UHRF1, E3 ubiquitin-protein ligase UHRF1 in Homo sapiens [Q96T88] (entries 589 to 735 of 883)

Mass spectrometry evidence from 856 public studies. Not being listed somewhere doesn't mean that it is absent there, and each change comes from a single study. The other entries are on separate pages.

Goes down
- human A549 lung adenocarcinoma cells | dexamethasone (1 µM, 48 h) vs untreated | 1.9x (n=4)
- human A549 cells | influenza A virus infection (18 h) vs mock | 1.6x (n=3)
- human A549 lung carcinoma cells | cisplatin vs dimethylformamide vehicle | 2x (n=5)
- human A549-ACE2 cells | SARS-CoV-2 infection (24 h) vs mock | 1.9x (n=4)
- human A549-ACE2 cells | tubercidin vs DMSO, SARS-CoV infected | quantified only in SARS-CoV DMSO (n=4)
- human A549-ACE2 cells | tubercidin vs DMSO, SARS-CoV-2 infected | quantified only in SARS-CoV-2 DMSO (n=4)
- human A549-ACE2 cells | SARS-CoV-2 infection (24 h) vs uninfected | 1.4x (n=2)
- human acute myeloid leukaemia cells | TGS1 knockdown vs control shRNA | 1.5x (n=3)
- differentiated polarized monolayers of human ARPE-19 cells | LPS (24 h) vs untreated | 1.3x (n=3)
- human BE(2)-C MYCN-amplified neuroblastoma cells | MitoQ vs untreated | 2.1x (n=3)
- human Calu-3 cells | SARS-CoV-2 infection (24 h) vs mock | 1.4x (n=3)
- human CD4+ T cells infected in vitro with wild-type HIV-1 | tazemetostat vs DMSO, wild-type HIV-1 infection | 2.2x (n=6)
- primary human intrahepatic cholangiocytes grown in culture | 3 µM Compound X (18 h) vs DMSO vehicle | 1.8x (n=3)
- choroid plexus organoids grown from a human stem cell line | 1% O2 for 24 h then 24 h normoxia vs healthy normoxia | 1.8x (n=9)
- differentiated epithelial cells of human colon organoids grown in vitro vs stem cells of human colon organoids grown in vitro | differentiated cells vs stem cells | 2.4x (n=3)
- 10-week cortical organoids differentiated from human induced pluripotent stem cells vs human induced pluripotent stem cells (UCLiOO017-A-1 line) | cortical organoids (IDMA medium) vs undifferentiated iPSCs | 3.4x (n=3)
- CT5-3hTERT cancer-associated fibroblast spheroids | everolimus vs DMSO | 3.9x (n=3)
- CT5-3hTERT cancer-associated fibroblast spheroids | luminespib vs DMSO | 3.2x (n=3)
- CT5-3hTERT cancer-associated fibroblast spheroids | omipalisib vs DMSO | 3.1x (n=3)
- cultured human cancer cells carrying mutant p53 R273H | p53 and p62 double knockdown vs control shRNA | 1.6x (n=2)
- human cultured cell line | 17-AAG vs DMSO, in wild-type cells | 1.8x (n=3)
- human cultured cell line | 17-AAG vs DMSO, in CHIP knockout cells | 1.7x (n=3)
- cultured human cells | covalent PIN1 inhibitor CL41 vs DMSO | 1.4x (n=2)
- cultured human cells | covalent PIN1 inhibitor CL71 vs DMSO | 1.4x (n=2)
- cultured human cells (FamC set) | Torin plus ATR inhibitor vs Torin alone | 1.4x (n=4)
- cultured human cells (FamB set) | Torin plus ATR inhibitor vs Torin alone | 1.7x (n=4)
- human Daoy medulloblastoma cells | LIN28B siRNA vs non-targeting control siRNA | 1.7x (n=3)
- human neural stem cells differentiated in culture for 14 days vs human neural stem cells in culture | 14 days of differentiation (PBS) vs undifferentiated | 2.4x (n=3)
- embryoid bodies differentiated from human HS980 embryonic stem cells vs human HS980 embryonic stem cells | embryoid body differentiation vs undifferentiated stem cells | 1.9x (n=3)
- FACS-sorted erythroid cells from in vitro differentiation of human CD34+ hematopoietic stem and progenitor cells | orthochromatic stage vs polychromatophilic stage | 3.1x (n=4)
- human gingival fibroblasts cultured in vitro | HSV-1 infection 36 h vs 0 h | 2.3x (n=3)
- human gingival fibroblasts cultured in vitro | HSV-1 infection 48 h vs 0 h | 2.6x (n=3)
- human gingival fibroblasts cultured in vitro | HSV-1 infection 72 h vs 0 h | 3.1x (n=3)
- patient-derived GNS166 glioma stem cells | 5 µM DDI199 (48 h) vs untreated | 3x (n=3)
- patient-derived GNS166 glioma stem cells cultured as adherent neural stem cell cultures | 5 µM FRB56 vs untreated | 1.9x (n=4)
- human HAP1 cells | NUP58 hypomorphic mutant clones vs empty vector control, both early passage | 1.3x (n=3)
- human HCC827 lung adenocarcinoma cells | gefitinib-resistant HCC827/GR vs parental HCC827 | 7x (n=3)
- human HCCLM3 hepatocellular carcinoma cells | TGFB1 (10 ng/mL, 48 h) vs untreated | 1.9x (n=3)
- human HEK293 cells | BI03058451 (1 µM, 24 h) vs DMSO | 1.4x (n=3)
- human HEK293 cells | cycloheximide (100 µg/ml, 24 h) vs DMSO | 2.4x (n=3)
- human HEK293 cells | CC-885 (1 µM, 24 h) vs DMSO | 1.8x (n=3)
- human HEK293 cells | ATP5F1B knockout vs wild type | 1.6x (n=3)
- human HEK293T cells | chronic heat stress 39 °C for 1 day vs 37 °C, Hsp90α knockout | 1.7x (n=3)
- human HEK293T cells | chronic heat stress 39 °C for 1 day vs 37 °C, Hsp90β knockout | 1.8x (n=3)
- human HEK293T cells | DMAC1 knockout vs wild type | 1.5x (n=3)
- lysosomes purified from human HEK293T cells | LYSET knockout vs wild type | 2.4x (n=3)
- CD34-positive hematopoietic stem cells from mobilized peripheral blood of healthy donors, expanded in vitro | 14 days on 2D polystyrene vs day 0 | 1.6x (n=4)
- CD34-positive hematopoietic stem cells from mobilized peripheral blood of healthy donors, expanded in vitro | 14 days on 3D PDMS scaffolds vs day 0 | 2.5x (n=4)
- human Hep3B hepatoma cells with endogenous PNPLA3 (HiBiT-tagged) | PNPLA3-I148M vs wild-type PNPLA3 | 1.3x (n=8)
- human Hep3B hepatoma cells with endogenous PNPLA3 (HiBiT-tagged) | PNPLA3-I148M vs wild-type PNPLA3, both treated with oleic acid for 16 h | 1.4x (n=8)
- human HepG2 hepatoma cells | acetaminophen plus interleukin-6 vs interleukin-6 alone | 1.6x (n=3)
- human HepG2 hepatoma cells | acetaminophen vs DMSO vehicle | 1.5x (n=3)
- human HFFF-TERT telomerase-immortalised foreskin fibroblasts | MVA infection (18 h) vs mock-infected | 1.3x (n=2)
- human HFFF-TERT telomerase-immortalised foreskin fibroblasts | MVA infection with cytosine arabinoside (18 h) vs mock-infected | 1.8x (n=2)
- human HL-60 clone 15 cells | sodium butyrate (0.5 mM, 5 days) vs undifferentiated | 1.8x (n=4)
- human HL-60 clone 15 cells | sodium butyrate plus IL-5 (5 days) vs undifferentiated | 2.1x (n=4)
- human HMC3 microglial cells | narciclasine (24 h) vs DMSO | 1.8x (n=3)
- human Hs578T breast cancer cells | CD44 siRNA knockdown vs control | 1.4x (n=3)
- human HT-1080 fibrosarcoma cells | miR-940 overexpression vs control pre-miR transfection | 14x (n=4)
- human HT-1080 fibrosarcoma cells | RSL3 vs vehicle (DMSO) | 1.5x (n=3)
- human HT29 colorectal cancer cells | PHD2 and GSTP1 double knockout vs control | 2.7x (n=3)
- human HT-29 colorectal adenocarcinoma cells | 25 µM mitragynine (24 h) vs DMSO vehicle | 1.5x (n=5)
- human hTERT RPE-1 retinal pigment epithelial cells | ionizing radiation-induced senescence vs proliferating cells | 13x (n=4)
- human Huh7 hepatoma cells | MERS-CoV infection (24 h) vs mock | 1.4x (n=3)
- NP-40-insoluble fraction of human IMR90 lung fibroblasts | replicative senescent vs proliferative | 3.6x (n=4)
- NP-40-insoluble fraction of human IMR90 lung fibroblasts | replicative senescent vs proliferative, both ATP-supplemented | 3.6x (n=4)
- NP-40-soluble fraction of human IMR90 lung fibroblasts | replicative senescent vs proliferative | 3.1x (n=4)
- NP-40-soluble fraction of human IMR90 lung fibroblasts | replicative senescent vs proliferative, both ATP-supplemented | 2.9x (n=4)
- total lysate of human IMR90 lung fibroblasts | replicative senescent vs proliferative | 3.3x (n=4)
- proliferative early-passage human IMR90 lung fibroblasts | Inflachromene (5 days) vs untreated | 16x (n=3)
- proliferative early-passage human IMR90 lung fibroblasts | DMAG-17 (3 days) vs untreated | 3.4x (n=3)
- proliferative early-passage human IMR90 lung fibroblasts | serum starvation (0.01% FBS, 1 day) vs complete medium | 6.8x (n=3)
- proliferative early-passage human IMR90 lung fibroblasts | hydrogen peroxide (2 h, lysed 24 h later) vs untreated | 3.5x (n=3)
- human IMR90 lung fibroblasts | replicative senescence vs proliferative cells | 2.6x (n=4)
- human IMR90 lung fibroblasts | replicative senescence vs proliferative | 1.9x (n=4)
- human IMR90 lung fibroblasts | replicative senescence vs proliferative, both treated with 8 uM Bortezomib for 4 h | 1.9x (n=4)
- human hiPSC-derived Ngn2-induced neurons vs human hiPSCs | Ngn2-induced neurons (18 days) vs hiPSCs | 2.5x (n=2)
- H9 human embryonic stem cells differentiating into induced neurons by NGN2 induction | day 4 vs day 0 of neuronal differentiation | 1.5x (n=2)
- H9 human embryonic stem cells differentiating into induced neurons by NGN2 induction | day 8 vs day 0 of neuronal differentiation | 1.4x (n=2)
- H9 human embryonic stem cells differentiating into induced neurons by NGN2 induction | day 12 vs day 0 of neuronal differentiation | 1.4x (n=2)
- human iPSC-derived cells carrying doxycycline-inducible NGN2, cultured feeder-free | day 7 of neuronal induction vs undifferentiated iPSCs | 40x (n=3)
- human iPSC-derived cells carrying doxycycline-inducible NGN2, cultured feeder-free | day 14 of neuronal induction vs undifferentiated iPSCs | 6.9x (n=3)
- decellularized extracellular matrix deposited by iPSC-derived cardiac fibroblasts | pro-fibrotic conditions (no bFGF, higher seeding density) vs control (bFGF) | 2.5x (n=3)
- human iPSC-derived cardiomyocytes | day 60 vs day 5 of maturation, wild type | 33x (n=3)
- human iPSC-derived cardiomyocytes | day 60 vs day 5 of maturation, cTnC D65A mutant | 14x (n=3)
- human iPSC-derived endothelial cells vs human induced pluripotent stem cells | iPSC-derived endothelial cells (day 21) vs undifferentiated iPSCs | 11x (n=3)
- human induced pluripotent stem cells differentiated into keratinocytes in culture | day 17 of differentiation vs day 0 | 3.7x (n=5)
- human NGN3-inducible iPSC-derived neurons (NGN3m line) differentiated in culture | day 5 vs day 0 of doxycycline-induced NGN3 differentiation | 1.9x (n=3)
- human NGN3-inducible iPSC-derived neurons (NGN3m line) differentiated in culture | day 5 vs day 3 of doxycycline-induced NGN3 differentiation | 4.2x (n=3)
- human Ff-I01 iPSCs differentiated into hepatocyte-like cells in 2D culture | day 4 of differentiation vs day 0 iPSCs | 2.2x (n=2)
- human Ff-I01 iPSCs differentiated into hepatocyte-like cells in 2D culture | day 7 of differentiation vs day 0 iPSCs | 2.5x (n=3)
- human Ff-I01 iPSCs differentiated into hepatocyte-like cells in 2D culture | day 9 of differentiation vs day 0 iPSCs | 1.8x (n=3)
- human Ff-I01 iPSCs differentiated into hepatocyte-like cells in 2D culture | day 11 of differentiation vs day 0 iPSCs | 2.8x (n=3); this study has 3 more such comparisons
- human jejunal enteroids derived from adult stem cells | apical-out suspension culture vs Matrigel culture, both in differentiation medium for 6 days | 17x (n=4)
- human JeKo-1 mantle cell lymphoma cells with CRISPR activation | CTL019 CAR-T cells (3 days) vs no CAR-T cells, non-targeting control | 14x (n=3)
- human K029A melanoma cells | pitavastatin (24 h) vs DMSO, in BRAF-inhibitor resistant cells | 1.9x (n=3)
- chronically BRAF-inhibitor adapted human K029A melanoma cells | pitavastatin (24 h) vs DMSO, in LacZ-expressing cells | 1.7x (n=3)
- human K562 cells with SNORD127 gene inactivated | PMA vs untreated, in SNORD127-inactivated cells | 1.8x (n=3)
- human K562 cells with SNORD98 gene inactivated | PMA vs untreated, in SNORD98-inactivated cells | 1.7x (n=4)
- human K562 cells with SNORD91A gene inactivated | PMA vs untreated, in SNORD91A-inactivated cells | 1.6x (n=4)
- NP-40-soluble proteins of human K562 cells | heat shock (0 h recovery) vs mock shock | 2.3x (n=3)
- NP-40-soluble proteins of human K562 cells | heat shock (1 h recovery) vs mock shock | 2x (n=3)
- NP-40-soluble proteins of human K562 cells | heat shock (2 h recovery) vs mock shock | 1.6x (n=3)
- NP-40-soluble proteins of human K562 cells | heat shock (3 h recovery) vs mock shock | 1.3x (n=3)
- lysosomes isolated by Lyso-IP from human K562 CRISPRi cells (total lysosomal extract) | MYLIP knockdown vs non-targeting control | 1.5x (n=3)
- lysosomes isolated by Lyso-IP from human K562 CRISPRi cells (total lysosomal extract) | ATP6V1E1 knockdown vs non-targeting control | 2.9x (n=3)
- human K562 chronic myeloid leukemia cells and their imatinib-resistant derivative ImR | imatinib vs untreated in K562 | 1.4x (n=4)
- immortalized human KM155C25 skeletal muscle satellite cells | differentiation day 1 (24 h) vs proliferating myoblasts (day -1) | 2.9x (n=3)
- immortalized human KM155C25 skeletal muscle satellite cells | differentiation day 2 (48 h) vs proliferating myoblasts (day -1) | 3.1x (n=3)
- immortalized human KM155C25 skeletal muscle satellite cells | differentiation day 3 (72 h) vs proliferating myoblasts (day -1) | 2.4x (n=3)
- immortalized human KM155C25 skeletal muscle satellite cells | differentiation day 4 (96 h) vs proliferating myoblasts (day -1) | 2.8x (n=3)
- fresh-frozen tumour tissue from patients with liver or bile duct cancers | hepatocellular carcinoma vs intrahepatic cholangiocarcinoma on normal liver | 6.1x (n=6)
- human LNCaP prostate cancer cells vs human RWPE-1 benign prostate epithelial cells | LNCaP prostate cancer cells vs benign RWPE-1 cells, both in MEM | 4.1x (n=3)
- human LNCaP cells grown in charcoal-stripped serum medium | 10 nM R1881 vs ethanol vehicle | 2.2x (n=3)
- human LNCaP cells | compound T (48 h) vs DMSO | 4.3x (n=3)
- human LUHMES cells differentiated towards neurons in culture | day 15 of differentiation vs day 0, wild type | 11x (n=3)
- MM134 human lobular carcinoma cell xenograft tumours grown intraductally in mouse mammary glands | ovariectomy with vehicle vs intact mice with vehicle | 2.6x (n=5)
- human MCF10A cells | TGF-β1 (10 days) vs untreated | 1.3x (n=2)
- human MCF-7 breast cancer cells | FGF2 (24 h) vs control | 2.8x (n=3)
- human MCF-7 breast cancer cells | FGF4 (24 h) vs control | 2.3x (n=3)
- human MCF7 breast cancer cells | STARD7 shRNA knockdown vs control shRNA | 3.5x (n=3)
- human MCF7 breast cancer cells | tamoxifen-resistant (TAMR) vs parental, both serum-starved and unstimulated | 2.2x (n=3)
- human MDA-MB-231 breast cancer cells | PLXNB2 siRNA knockdown vs control siRNA, both as clusters | 1.7x (n=3)
- human MDA-MB-231 breast cancer cells | CD44 siRNA knockdown vs control | 1.8x (n=3)
- human MDA-MB-231 breast cancer cells | palbociclib (7 days) vs DMSO, in serum-containing medium | 3.1x (n=2)
- human MDA-MB-231 breast cancer cells | palbociclib (7 days) vs DMSO, serum-free medium for the last 24 h | 2.6x (n=3)
- human MDA-MB-231 breast cancer cells | CASP3 shRNA vs scrambled shRNA, 3 days after transduction | 1.3x (n=2)
- human MDA-MB-231 triple-negative breast cancer cells | radioresistant vs parental (radiosensitive) | 1.5x (n=3)
- Mel-167 circulating melanoma tumor cell line with doxycycline-inducible CTTN shRNA | doxycycline-induced CTTN knockdown vs uninduced | 3.6x (n=3)
- human MHH-ES-1 Ewing sarcoma cells with doxycycline-inducible EWSR1-FLI1 shRNA | doxycycline-induced EWSR1-FLI1 knockdown vs untreated | 1.6x (n=3)
- human MIA PaCa-2 pancreatic cancer cells | JPH203 vs untreated | 1.6x (n=3)
- human MM.1S multiple myeloma cells | palbociclib (24 h) vs DMSO | 3.4x (n=2)
- human MM.1S multiple myeloma cells | YKL-06-102 (24 h) vs DMSO | 2.8x (n=2)
- human MM1.S multiple myeloma cells | dexamethasone vs solvent control | 1.6x (n=4)
- human MM1.S multiple myeloma cells | dexamethasone plus spironolactone 10 µM vs solvent control | 1.7x (n=4)
- human MM.1S multiple myeloma cells | E14 (1 µM, 18 h) vs DMSO | 1.6x (n=4)
- human MO3.13 oligodendroglial cell line | PMA vs untreated | 1.6x (n=3)
- human MOLM-14 acute myeloid leukemia cells | 100 nM crenolanib vs DMSO control | 1.8x (n=3)
- human MOLM-14 acute myeloid leukemia cells | crenolanib plus HPI-1 combination vs DMSO control | 2x (n=3)
- human NB1 neuroblastoma cells | ALKAL2 with lorlatinib vs ALKAL2 alone, 24 h | 2.3x (n=2)
- human NCI-H1944 lung adenocarcinoma cells | IFN-γ (48 h) vs no IFN-γ, both with PTP4A1 siRNA | 1.7x (n=3)
- human NCI-H510 small cell lung cancer cells with doxycycline-inducible ONECUT2 | ONECUT2 induction with doxycycline vs uninduced | 1.5x (n=4)
- human NCI-H660 cells | compound T (48 h) vs DMSO | 1.5x (n=3)
- human OMM2.5 uveal melanoma cells expressing Cas9 with a doxycycline-inducible CDS2 sgRNA | doxycycline-induced CDS2 knockout vs DMSO vehicle | 3.1x (n=3)
- human high-grade serous ovarian cancer cells | MEK inhibitor (72 h) vs DMSO | quantified only in DMSO (n=3)
- human PANC-1 pancreatic cancer cells | RMC-7977 (24 h) vs DMSO | 2.1x (n=3)
- human PANC-1 pancreatic cancer cells | RMC-7977 (168 h) vs DMSO | 4.3x (n=3)